== LOC_Os10g42299, Mitochondrial carnitine/acylcarnitine carrier, putative, expressed in Oryza sativa ==

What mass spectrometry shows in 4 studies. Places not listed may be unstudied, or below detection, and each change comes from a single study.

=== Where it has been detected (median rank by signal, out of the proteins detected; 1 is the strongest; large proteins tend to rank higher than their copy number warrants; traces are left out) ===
leaf | no. 330 of 2900 (3 studies, 330 to 770)
leaf (Oryza sativa with Magnaporthe oryzae) | no. 530 of 2300 (1 study)
anther | no. 1100 of 1700 (1 study)